# Felis catus IARS1 isoleucine--tRNA ligase

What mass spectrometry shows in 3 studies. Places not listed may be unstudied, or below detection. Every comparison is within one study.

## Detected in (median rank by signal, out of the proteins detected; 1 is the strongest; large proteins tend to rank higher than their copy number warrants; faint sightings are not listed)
renal cortex  rank 530 of 2600 (1 study)
renal medulla  rank 810 of 2400 (1 study)
oocytes  rank 1700 of 3200 (1 study)
skeletal muscle  rank 1400 of 2100 (1 study)